**WASL – WASP like actin nucleation promoting factor, Chlorocebus sabaeus [A0A0D9RD10]**

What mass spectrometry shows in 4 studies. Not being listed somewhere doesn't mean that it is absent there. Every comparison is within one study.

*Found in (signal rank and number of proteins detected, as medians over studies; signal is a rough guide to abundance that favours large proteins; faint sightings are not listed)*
Vero E6 cells (Chlorocebus sabaeus with Severe acute respiratory syndrome coronavirus 2) [rank 2700 of 5300 (2 studies, 2300 to 3100)]
Vero E6 cells [rank 2800 of 5100 (2 studies, 2300 to 3300)]
COS-7 cells [rank 5000 of 7900 (1 study)]